## Rattus norvegicus Transforming growth factor beta-1-induced transcript 1 protein (Tgfb1i1)

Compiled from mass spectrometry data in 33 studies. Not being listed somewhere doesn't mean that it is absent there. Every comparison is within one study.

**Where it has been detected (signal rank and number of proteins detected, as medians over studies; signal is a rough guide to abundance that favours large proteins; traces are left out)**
- cardiac fibroblasts | rank 570 of 2800 (1 study)
- lung | rank 780 of 5100 (3 studies, 730 to 940)
- cardiomyocytes | rank 810 of 3500 (4 studies, 550 to 1200)
- colon | rank 640 of 1800 (1 study)
- blood | rank 710 of 1400 (1 study)
- primitive heart tube | rank 1700 of 7100 (1 study)
- bone marrow mesenchymal stromal cells | rank 1700 of 7300 (1 study)
- spleen | rank 1100 of 2600 (1 study)
- astrocytes | rank 1300 of 3700 (1 study)
- cardiomyocyte-neuron co-culture | rank 1100 of 2500 (1 study)
- right atrium | rank 1600 of 5700 (1 study)
- left atrium | rank 1700 of 5600 (1 study)
- heart ventricle | rank 1100 of 2100 (1 study)
- prostate | rank 1500 of 3900 (1 study)
- glomerulus | rank 2300 of 6200 (1 study)
- right ventricle | rank 2200 of 5300 (1 study)
- left ventricle | rank 2300 of 5400 (1 study)
- atrial cardiomyocytes | rank 2100 of 4400 (1 study)
- heart left ventricle | rank 2200 of 3600 (2 studies, 2100 to 2200)
- heart | rank 2800 of 4600 (5 studies, 300 to 3800)
- frontal cortex | rank 3400 of 6700 (1 study)
- kidney | rank 3200 of 5100 (3 studies, 1700 to 3300)
- submandibular gland | rank 3300 of 4700 (1 study)
- kidney tubules | rank 3700 of 5900 (1 study)
- heart primordium | rank 4300 of 7200 (1 study)
- testis | rank 3800 of 5600 (1 study)

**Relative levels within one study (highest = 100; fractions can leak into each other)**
- left atrium 100, right atrium 98, right ventricle 49, left ventricle 46
- lung 100, spleen 50, heart 25, kidney 10, down to liver 3
- lung 100, skeletal muscle 20, kidney 17, testis 13
- tumor cell spheroids 100, microvascular fragment spheroids 16

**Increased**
- Tbx18 transduction vs GFP transduction, in neonatal rat ventricular myocytes in culture: 1.3× (n=5)

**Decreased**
- angiotumoroid (tumor cells plus microvascular fragments) vs tumor cell spheroid, in angiotumoroids of primary rat breast tumor cells co-cultured with adipose-derived microvascular fragments in low-attachment culture vs spheroids of primary rat breast tumor cells grown in low-attachment culture: quantified only in Tumor spheroid (n=4)

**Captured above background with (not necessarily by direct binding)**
- AKAP2 immunoprecipitation vs control IgG, in anti-AKAP2 immunoprecipitations from primary rat cardiac fibroblasts: quantified only in AKAP2 IP (n=3)
- Cypher-BioID2 pull-down vs BioID2 alone, in streptavidin pull-downs of biotinylated proteins from neonatal rat ventricular cardiomyocytes expressing BioID2: 3.4× (n=3)

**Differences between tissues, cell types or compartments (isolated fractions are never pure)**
- kidney vs lung, in Rattus norvegicus: 9× lower (n=8, technical repeats)
- tubules vs glomeruli, after ex vivo perifusion, in Rattus norvegicus: 4× lower (n=3)
- left atrium vs left ventricle, in heart tissue of rats: 1.9× higher (n=3)
- lung vs kidney, in Rattus norvegicus: 5.6× higher (n=4)
- right atrium vs right ventricle, in heart tissue of rats: 1.8× higher (n=3)